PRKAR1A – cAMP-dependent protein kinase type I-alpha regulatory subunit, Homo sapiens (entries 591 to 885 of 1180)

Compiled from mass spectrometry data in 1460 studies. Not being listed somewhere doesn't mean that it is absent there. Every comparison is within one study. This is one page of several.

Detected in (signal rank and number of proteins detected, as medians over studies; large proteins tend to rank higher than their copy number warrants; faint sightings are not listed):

* A549-ACE2 cells (Homo sapiens with Severe acute respiratory syndrome coronavirus 2): no. 1600 of 5700 (3 studies, 1400 to 2700)
* ileum: no. 1300 of 3500 (1 study)
* HEK293 cells: no. 1700 of 5900 (49 studies, middle half 1300 to 1900)
* kidney cortex: no. 1200 of 3100 (3 studies, 600 to 1300)
* head and neck squamous cell carcinoma tumor: no. 2100 of 9200 (1 study)
* kidney: no. 1200 of 3200 (7 studies, 950 to 2800)
* 2102Ep cells: no. 1200 of 3200 (1 study)
* acute myeloid leukemia cells: no. 1400 of 4300 (1 study)
* hCMEC/D3 cells: no. 1600 of 5500 (2 studies, 1100 to 2000)
* iPSC-derived neural stem cells: no. 840 of 1500 (1 study)
* glioblastoma primary cells: no. 1200 of 3200 (1 study)
* SQ20B cells: no. 1200 of 3200 (1 study)
* pancreatic tumor stroma: no. 940 of 1900 (1 study)
* RKO cells: no. 1600 of 5600 (8 studies, middle half 1500 to 1900)
* N/TERT-1 keratinocytes: no. 1800 of 6900 (1 study)
* Caco-2 cells (Homo sapiens with Severe acute respiratory syndrome coronavirus 2): no. 1500 of 5100 (4 studies, 860 to 2200)
* induced neurons: no. 1700 of 6400 (5 studies, 1600 to 2500)
* giant cell tumor of bone cells: no. 1800 of 7000 (1 study)
* trigeminal ganglion: no. 1000 of 2300 (1 study)
* LN-18 cells: no. 1000 of 2300 (1 study)
* RPTEC/TERT1 cells: no. 1300 of 3300 (2 studies, 1000 to 1500)
* SK-HEP-1 cells: no. 1300 of 3600 (1 study)
* MCF7-TR cells: no. 1200 of 3100 (1 study)
* gingiva: no. 830 of 1400 (1 study)
* U2OS cells: no. 1700 of 5900 (16 studies, middle half 1500 to 1800)
* HepAD38 cells: no. 1500 of 4400 (1 study)
* HEK293T cells: no. 1600 of 5600 (40 studies, middle half 1400 to 2000)
* HPNE cells: no. 1600 of 4900 (1 study)
* double-positive cells: no. 1700 of 5800 (1 study)
* THP-1 cells: no. 1500 of 4600 (18 studies, middle half 1300 to 1900)
* iPSC-derived cortical neurons: no. 1600 of 5500 (2 studies, 270 to 3000)
* A549 cells (Homo sapiens with Simian adenovirus Y25 with Severe acute respiratory syndrome coronavirus 2): no. 1800 of 6400 (1 study)
* SW480 and SW620 cells: no. 1300 of 3700 (1 study)
* Hs 766T cells: no. 1100 of 2400 (2 studies, 1000 to 1200)
* MDA-MB-436 cells: no. 910 of 1600 (1 study)
* 22Rv1 cells: no. 1600 of 5200 (7 studies, 960 to 2400)
* U1 cells (Homo sapiens with Human immunodeficiency virus 1): no. 1800 of 6400 (1 study)
* fibroblasts (Homo sapiens with Murine respirovirus): no. 1900 of 7300 (1 study)
* exocrine pancreas: no. 1700 of 5800 (2 studies, 1600 to 1900)
* H1975 cells: no. 1200 of 3000 (1 study)
* visceral adipose tissue: no. 1100 of 2300 (3 studies, 910 to 1200)
* Huh7 cells (Homo sapiens with MERS coronavirus): no. 1900 of 6900 (1 study)
* placental villi (Homo sapiens with Zika virus): no. 1300 of 3200 (1 study)
* HFFF2 cells (Homo sapiens with Human betaherpesvirus 5): no. 1900 of 6800 (1 study)
* iPSC-derived neural stem cells (Homo sapiens with Dengue virus): no. 880 of 1500 (1 study)
* SCC13 cells: no. 1500 of 4400 (1 study)
* colorectal tumor: no. 1500 of 4000 (5 studies, 1100 to 1500)
* IGROV1 cells: no. 1600 of 5200 (1 study)
* iPSC-derived neural stem cells (Homo sapiens with Zika virus): no. 890 of 1500 (1 study)
* induced pluripotent stem cells: no. 2000 of 7500 (16 studies, middle half 1500 to 2100)
* MCF10A cells: no. 1800 of 6300 (7 studies, 890 to 3400)
* K562 cells: no. 1800 of 5900 (23 studies, middle half 1500 to 1900)
* HFFF-TERT fibroblasts (Homo sapiens with Human betaherpesvirus 5): no. 1900 of 7000 (2 studies, 1900 to 2000)
* HaCaT cells: no. 1900 of 7100 (4 studies, 1500 to 2300)
* outer annulus fibrosus: no. 900 of 1500 (1 study)
* hematopoietic stem cells: no. 1400 of 3500 (1 study)
* lung alveoli: no. 950 of 1700 (1 study)
* intestinal organoid monolayers (Homo sapiens with microbial community): no. 1800 of 6300 (1 study)
* A1847 cells: no. 1500 of 4400 (1 study)
* SF188 cells: no. 1200 of 2800 (1 study)
* PSN1 cells: no. 2200 of 8900 (1 study)
* pancreatic cancer cells: no. 1800 of 6300 (3 studies, 1400 to 2100)
* tumor-associated macrophages: no. 1600 of 4700 (2 studies, 520 to 2700)
* KM12C cells: no. 1900 of 6800 (1 study)
* trophoblast stem cells: no. 1600 of 4400 (1 study)
* placental villi: no. 1300 of 3200 (1 study)
* pancreas: no. 1600 of 4500 (5 studies, 1200 to 2100)
* WaGa cells (Homo sapiens with Merkel cell polyomavirus): no. 1500 of 4200 (1 study)
* pancreatic islets: no. 1600 of 4700 (3 studies, 1600 to 2100)
* occipital cortex: no. 1500 of 3800 (1 study)
* N/TERT keratinocytes: no. 1600 of 4700 (1 study)
* OMM2.3 cells: no. 1400 of 3300 (1 study)
* glomeruli: no. 1500 of 3800 (2 studies, 1000 to 1900)
* SU-DIPGXIII cells: no. 1200 of 2600 (1 study)
* bile duct: no. 1600 of 4600 (1 study)
* motor cortex: no. 1300 of 3000 (1 study)
* H441 cells: no. 2100 of 7600 (3 studies, 1400 to 3400)
* paraganglioma: no. 1400 of 3500 (1 study)
* meninges: no. 1300 of 3100 (1 study)
* 143B cells: no. 1600 of 4500 (1 study)
* myotubes: no. 1200 of 2500 (3 studies, 830 to 1200)
* hepatocyte spheroids: no. 1400 of 3200 (3 studies, 1400 to 1600)
* jejunal mucosa: no. 1900 of 6400 (1 study)
* H9 embryonic stem cells: no. 1600 of 4600 (1 study)
* drain fluid: no. 940 of 1500 (1 study)
* fibroblasts (Homo sapiens with human cytomegalovirus): no. 2000 of 6600 (1 study)
* AC16 cells (Homo sapiens with Severe acute respiratory syndrome coronavirus 2): no. 1600 of 4400 (1 study)
* OVCAR-3 cells: no. 2300 of 8700 (2 studies)
* limbal epithelial stem cells: no. 1600 of 4100 (1 study)
* cervical squamous cell carcinoma cells: no. 2000 of 6300 (1 study)
* NCI-H1568 cells: no. 2100 of 7200 (1 study)
* DLD-1 cells: no. 1500 of 3800 (9 studies, middle half 1000 to 1600)
* urothelial cells: no. 2100 of 7500 (1 study)
* pancreatic tumor epithelium: no. 1400 of 3200 (1 study)
* SK-BR-3 cells: no. 1800 of 5600 (3 studies, 1400 to 2000)
* KYSE-270 cells: no. 2300 of 8300 (1 study)
* fibroblasts (Homo sapiens with Human betaherpesvirus 5): no. 2100 of 6900 (1 study)
* iPSC-derived midbrain progenitor cells: no. 2000 of 6700 (1 study)
* dermal interstitial fluid: no. 900 of 1300 (1 study)
* urothelial cells (Homo sapiens with BK polyomavirus): no. 2200 of 7500 (1 study)
* Huh7 cells (Homo sapiens with SARS coronavirus): no. 2000 of 6500 (1 study)
* colorectal cancer organoids: no. 2000 of 6200 (3 studies, 1600 to 2900)
* temporal lobe: no. 1500 of 3800 (1 study)
* SK-N-SH cells (Homo sapiens with West Nile virus): no. 1400 of 3200 (1 study)
* RT-112 cells: no. 1300 of 2600 (1 study)
* organotypic epidermis: no. 2100 of 6700 (1 study)
* A549 cells (Homo sapiens with Severe acute respiratory syndrome coronavirus 2): no. 1600 of 4100 (4 studies, 1500 to 2400)
* SNU-C5 cells (Homo sapiens with Escherichia coli): no. 2400 of 9100 (1 study)
* SK-N-BE(2) cells (Homo sapiens with Human alphaherpesvirus 3): no. 1900 of 5600 (1 study)
* SNU-C5 cells: no. 2300 of 8000 (1 study)
* ME-1 cells: no. 2000 of 5800 (1 study)
* NCI-H292 cells: no. 1200 of 2000 (1 study)
* tear fluid: no. 1500 of 3200 (2 studies, 1300 to 1700)
* Purkinje cells: no. 1500 of 3400 (1 study)
* LM3 cells: no. 1900 of 5300 (1 study)
* THP-1 cells (Homo sapiens with Semliki Forest virus): no. 1900 of 4900 (1 study)
* SK-N-SH cells (Homo sapiens with Japanese encephalitis virus): no. 1500 of 3200 (1 study)
* NBL-S cells: no. 1700 of 3900 (1 study)
* CFPAC-1 cells: no. 1200 of 2200 (2 studies, 1200 to 1300)
* MDA-MB-415 cells: no. 1700 of 4000 (1 study)
* hepatocyte-like cells: no. 1500 of 3300 (1 study)
* CHP-212 cells: no. 1200 of 1900 (1 study)
* Huh7 xenograft tumor (Homo sapiens with Mus musculus): no. 1800 of 4400 (1 study)
* embryonic stem cells: no. 2300 of 7100 (6 studies, 1700 to 2800)
* Caco-2 cells: no. 1900 of 5200 (5 studies, 1200 to 2200)
* A549 cells (Homo sapiens with Human adenovirus C serotype 5): no. 2000 of 5600 (1 study)
* temporal cortex: no. 1900 of 4800 (2 studies, 1500 to 2200)
* LUHMES cells: no. 1900 of 4700 (2 studies, 1400 to 2400)
* bone marrow reticulocytes: no. 1100 of 1700 (1 study)
* iPSC-derived astrocytes: no. 2200 of 6800 (4 studies, 860 to 3500)
* HFE145 cells: no. 1300 of 2400 (1 study)
* dorsolateral prefrontal cortex: no. 1400 of 2800 (1 study)
* Flp-In T-REx 293 cells: no. 2500 of 8300 (1 study)
* cortical plate: no. 1400 of 2600 (1 study)
* placenta: no. 1400 of 2500 (1 study)
* exocrine pancreas parenchyma: no. 1400 of 2500 (1 study)
* honeycomb cyst airway: no. 1600 of 3500 (1 study)
* HepaRG cells: no. 1300 of 2200 (3 studies, 1200 to 1500)
* hESC-derived organoids: no. 2300 of 7200 (1 study)
* OE33 cells: no. 1900 of 4600 (2 studies)
* LS180 cells: no. 2900 of 11000 (1 study)
* HCT-15 cells: no. 2100 of 5900 (2 studies, 1400 to 2900)
* Capan-2 cells: no. 1400 of 2400 (3 studies, 1200 to 2300)
* medulloblastoma tumor: no. 2500 of 8300 (1 study)
* JJN-3 cells: no. 2600 of 8400 (1 study)
* hepatic progenitor cells: no. 1600 of 3400 (1 study)
* dental plaque (microbial community with Homo sapiens): no. 1400 of 2500 (1 study)
* differentiated neurons: no. 1600 of 3200 (1 study)
* H4 neuroglioma cells: no. 1700 of 3500 (1 study)
* cortical organoids: no. 2000 of 4900 (4 studies, 1700 to 2500)
* HGEK-16 gingival keratinocytes (Homo sapiens with Aggregatibacter aphrophilus): no. 1600 of 3300 (1 study)
* iPSC-derived neurons: no. 2400 of 6900 (5 studies, 1800 to 2800)
* brain organoids (Homo sapiens with Oropouche virus): no. 2100 of 5200 (1 study)
* SK-N-BE(2) cells: no. 2100 of 5600 (1 study)
* ERα-CALUX cells: no. 2000 of 4700 (1 study)
* SW1463 cells: no. 2700 of 8600 (1 study)
* NCI-H23 cells: no. 2100 of 5400 (2 studies, 1500 to 2800)
* H460 cells: no. 2300 of 6500 (1 study)
* lung adenocarcinoma cells: no. 2400 of 7100 (2 studies, 1800 to 3100)
* bronchial epithelial cells (Homo sapiens with Severe acute respiratory syndrome coronavirus 2): no. 2100 of 5400 (1 study)
* NCI-H929 cells: no. 2700 of 8500 (1 study)
* meningioma: no. 1300 of 2100 (1 study)
* CHLA-266 cells: no. 1500 of 2700 (1 study)
* SUIT-2 cells: no. 1500 of 2500 (1 study)
* PL45 cells: no. 1500 of 2500 (1 study)
* glomerulus: no. 1300 of 1900 (3 studies, 760 to 1900)
* HaCaT cells (Homo sapiens with Human alphaherpesvirus 1): no. 2300 of 5800 (1 study)
* UMRC-2 cells: no. 1500 of 2400 (1 study)
* cortical neurons: no. 1400 of 2200 (1 study)
* MKN cells: no. 1400 of 2200 (1 study)
* HGEK-16 gingival keratinocytes (Homo sapiens with Aggregatibacter actinomycetemcomitans): no. 1700 of 3300 (1 study)
* HPAF-II cells: no. 1600 of 2700 (3 studies, 1200 to 2500)
* LS1034 cells: no. 2700 of 7900 (1 study)
* ascending colon: no. 1500 of 2300 (1 study)
* LS174T cells: no. 2100 of 4700 (2 studies, 2000 to 2200)
* MKL-1 cells (Homo sapiens with Merkel cell polyomavirus): no. 1900 of 3900 (1 study)
* anterior lens capsule: no. 2300 of 5500 (1 study)
* HGEK-16 gingival keratinocytes (Homo sapiens with Aggregatibacter aphrophilus with Aggregatibacter actinomycetemcomitans): no. 1800 of 3300 (1 study)
* triple-negative breast cancer cells: no. 1500 of 2300 (1 study)
* KCNR cells: no. 2900 of 8700 (1 study)
* KM12L4a cells: no. 2300 of 5600 (1 study)
* NIH:OVCAR-3 cells: no. 2200 of 4900 (1 study)
* patient-derived glioblastoma cells: no. 2000 of 4100 (1 study)
* stratum corneum: no. 1900 of 3500 (1 study)
* bronchial epithelial cells (Homo sapiens with Severe acute respiratory syndrome-related coronavirus): no. 2300 of 5400 (1 study)
* HGEK-16 gingival keratinocytes: no. 1700 of 3100 (1 study)
* SCC-25 cells: no. 1800 of 3300 (1 study)
* pluripotent stem cells: no. 2400 of 5600 (1 study)
* Huh-7 Lunet cells: no. 1600 of 2700 (1 study)
* frontal lobe: no. 1700 of 3000 (1 study)
* iPSC-derived neural cells: no. 2900 of 8300 (1 study)
* GP2d cells: no. 2500 of 6200 (1 study)
* transplanted colon organoids: no. 2200 of 4700 (1 study)
* rectal cancer: no. 2000 of 4000 (1 study)
* KM12SM cells: no. 2700 of 6700 (1 study)
* trophectoderm-like cells: no. 3000 of 8600 (1 study)
* bronchial epithelial cells: no. 2200 of 4600 (2 studies, 2000 to 2400)
* HBLAK cells: no. 1600 of 2400 (1 study)
* epithelium overlying fibroblastic foci: no. 1700 of 2500 (1 study)
* patient-derived tumoroids: no. 2700 of 6600 (1 study)
* neural stem cell spheroids: no. 1700 of 2600 (1 study)
* BT12 cells: no. 1600 of 2400 (1 study)
* proximal tubular epithelial cells: no. 2700 of 6400 (1 study)
* urothelial tumor cells: no. 2100 of 3700 (1 study)
* intestinal epithelial cell monolayers: no. 2500 of 5500 (1 study)
* JSQ-3 cells: no. 2000 of 3300 (1 study)
* amniotic fluid cells: no. 1800 of 2700 (1 study)
* small airway: no. 1800 of 2600 (1 study)
* anus: no. 1800 of 2600 (1 study)
* differentiated neural progenitor cells: no. 2700 of 5900 (1 study)
* Ramos cells: no. 2400 of 4500 (5 studies, 240 to 2900)
* iPS cells: no. 2300 of 4300 (3 studies, 2200 to 2600)
* PeTa cells: no. 2100 of 3700 (1 study)
* ventricular zone: no. 1800 of 2600 (1 study)
* intrahepatic cholangiocarcinoma cell lines: no. 1800 of 2700 (1 study)
* ABC-1 cells: no. 2100 of 3300 (1 study)
* AGS cells: no. 2600 of 5300 (3 studies, 2500 to 2800)
* SW48 cells: no. 2100 of 3400 (1 study)
* OCI cells: no. 1900 of 2900 (1 study)
* SK-N-BE(2)-C cells: no. 2500 of 4700 (1 study)
* Expi293F cells: no. 2200 of 3400 (1 study)
* IMR-32 cells: no. 2100 of 3200 (1 study)
* colorectal adenoma: no. 2700 of 5200 (2 studies, 2500 to 3000)
* enteroids: no. 3000 of 6300 (1 study)
* BE(2)-C cells: no. 3300 of 7400 (1 study)
* colon organoids: no. 2900 of 5400 (2 studies, 2100 to 3600)
* CuFi-5 cells: no. 2400 of 3700 (1 study)
* jejunal enteroids: no. 3300 of 6700 (1 study)
* HFF cells infected with parasites (Toxoplasma gondii with Homo sapiens): no. 2600 of 4000 (1 study)
* LGG275 astrocytoma cells: no. 3000 of 5300 (1 study)
* craniopharyngioma: no. 2500 of 3600 (1 study)
* D283 Med cells: no. 4400 of 9600 (1 study)
* iPSC-derived cardiomyocyte differentiation culture: no. 3000 of 4400 (1 study)
* KM12 cells: no. 3900 of 6700 (1 study)

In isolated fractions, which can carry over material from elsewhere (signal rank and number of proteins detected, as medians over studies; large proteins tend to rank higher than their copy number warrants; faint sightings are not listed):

* red blood cells, membranes: no. 100 of 1100 (1 study)
* IMR-90 cells, soluble fraction: no. 270 of 7100 (1 study)
* brain white matter, myelin: no. 240 of 4600 (1 study)
* platelets, extracellular vesicles: no. 110 of 810 (1 study)
* IMR-90 cells, insoluble fraction: no. 510 of 7300 (1 study)
* fibroblasts, cytosol: no. 470 of 6100 (1 study)
* spinal cord, synaptoneurosomes: no. 450 of 5500 (1 study)
* fibroblasts, cytosol (Homo sapiens with Murine respirovirus): no. 480 of 5900 (1 study)
* NB-EBC1 cells, plasma membrane: no. 460 of 5000 (1 study)
* engineered vascular tissue, ECM-enriched extract (guanidine): no. 580 of 7800 (1 study)
* KG-1a cells, SMA-resistant membranes: no. 370 of 2700 (1 study)
* K562 cells, lysosomal insoluble fraction: no. 460 of 3600 (1 study)
* endometrial tumor, extracellular vesicles: no. 230 of 900 (1 study)
* platelets, secretome: no. 340 of 1900 (1 study)
* hippocampus, lysis buffer extract: no. 540 of 4300 (1 study)
* BEAS-2B cells, cytoplasm: no. 510 of 3800 (1 study)
* K562 cells, mitochondria insoluble fraction: no. 430 of 2700 (1 study)
* K562 cells, extracellular vesicles: no. 360 of 1700 (2 studies, 340 to 380)
* Jurkat cells, extracellular vesicles: no. 490 of 3100 (2 studies, 420 to 550)
* primary NK cells, extracellular vesicles: no. 360 of 1700 (1 study)
* engineered vascular tissue, soluble extract: no. 840 of 8100 (1 study)
* neutrophils, cytosol: no. 380 of 1500 (1 study)
* virions (Zaire ebolavirus with Homo sapiens): no. 570 of 3300 (1 study)
* PANC-1 cells, culture medium: no. 520 of 2800 (1 study)
* KE-37 cells, centrosomes: no. 550 of 3000 (1 study)
* MIA PaCa-2 cells, soluble fraction: no. 450 of 2000 (1 study)
* cerebral cortex, synaptoneurosomes: no. 750 of 5400 (1 study)
* HCT116 cells, cytoplasm: no. 560 of 3000 (2 studies, 400 to 720)
* HEK293 cells, exported nanoparticle-condensate complexes: no. 520 of 2500 (1 study)
* foreskin fibroblasts, cytoplasm: no. 810 of 5900 (1 study)
* vascular smooth muscle cells, extracellular vesicles: no. 670 of 3900 (1 study)
* white matter, extracellular vesicles: no. 640 of 3500 (1 study)
* ARPE-19 cells, extracellular vesicles: no. 460 of 1700 (1 study)
* blood plasma, extracellular vesicles: no. 420 of 1500 (5 studies, 220 to 510)
* NCI-H2081 cells, culture medium: no. 420 of 1400 (1 study)
* neuroblastoma xenograft, plasma membrane: no. 750 of 4400 (1 study)
* HEK293T cells, lysosomes: no. 590 of 2700 (1 study)
* myoblasts, membranes: no. 640 of 3000 (1 study)
* K562 cells, lysosomes: no. 720 of 3700 (1 study)
* MDA-MB-468 cells, culture medium: no. 590 of 2400 (1 study)
* ascites, extracellular vesicles: no. 650 of 2900 (1 study)
* HUVEC, culture medium: no. 670 of 3100 (1 study)
* cerebral cortex, microvessels: no. 940 of 6100 (1 study)
* AC16 cells, extracellular vesicles: no. 550 of 2000 (1 study)
* dental pulp stem cells, culture medium: no. 590 of 2300 (1 study)
* seminal plasma, extracellular vesicles: no. 580 of 2200 (1 study)
* WI-26 fibroblasts, culture medium: no. 560 of 2000 (1 study)
* K562 cells, mitochondria: no. 730 of 3100 (1 study)
* appendix, lysosome-enriched fraction: no. 610 of 2100 (1 study)
* MDA-MB-231 cells, cytosol: no. 880 of 4200 (1 study)
* HEK293T cells, REEP5-positive ER membrane vesicles: no. 820 of 3700 (1 study)
* MDA-MB-231 cells, culture medium: no. 770 of 3000 (1 study)
* HCT116 cells, culture medium: no. 730 of 2500 (1 study)
* HCT116 cells, membranes: no. 910 of 3800 (1 study)
* myotubes, culture medium: no. 740 of 2500 (1 study)
* iPSC-derived motor neurons, synaptosomes: no. 880 of 3300 (1 study)
* angular gyrus, Sarkosyl-soluble fraction: no. 1000 of 4000 (1 study)
* plasma cells, cell surface: no. 950 of 3500 (1 study)
* retina, lysis buffer extract: no. 1100 of 4400 (1 study)
* SW480 cells, culture medium: no. 1200 of 5100 (1 study)
* MDA-MB-231 cells, membranes: no. 1100 of 4300 (1 study)